Title: GATAD2B (GATA zinc finger domain containing 2B), Sus scrofa

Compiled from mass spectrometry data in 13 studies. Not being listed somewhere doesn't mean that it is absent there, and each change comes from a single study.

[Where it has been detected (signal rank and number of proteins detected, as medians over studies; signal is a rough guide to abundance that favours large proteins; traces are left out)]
- granulosa cells | rank 650 of 4300 (1 study)
- cecum | rank 1800 of 3500 (1 study)
- airway leukocytes | rank 1500 of 2400 (1 study)
- peripheral blood mononuclear cells | rank 1900 of 2800 (1 study)
- left ventricle | rank 2500 of 5000 (1 study)
- lung | rank 2400 of 4200 (2 studies, 1500 to 3200)
- right ventricle | rank 2700 of 5000 (1 study)
- right atrium | rank 2700 of 5200 (1 study)
- pancreatic ductal organoids | rank 3500 of 8300 (1 study)
- left atrium | rank 2800 of 5200 (1 study)
- anterior pituitary cells | rank 3100 of 6400 (1 study)
- lung lower lobe | rank 2200 of 3200 (1 study)
- liver | rank 3200 of 5600 (1 study)
- endometrium | rank 3200 of 5100 (1 study)
- pancreas | rank 3600 of 6500 (2 studies, 3100 to 4200)